## B7Z6M0 – Peptidylprolyl isomerase, Homo sapiens

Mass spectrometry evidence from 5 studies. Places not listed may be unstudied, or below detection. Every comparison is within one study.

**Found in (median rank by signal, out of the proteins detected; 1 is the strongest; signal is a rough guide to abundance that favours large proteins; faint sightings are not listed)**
hTERT-BJ-5ta fibroblasts — rank 820 of 2300 (1 study)
KCNR cells — rank 1600 of 8700 (1 study)
T2 cells — rank 1300 of 4700 (1 study)
MAST109 cells — rank 2000 of 8700 (1 study)
Mast97 cells — rank 2400 of 8700 (1 study)
coronary artery smooth muscle cells — rank 2200 of 3600 (2 studies, 2100 to 2400)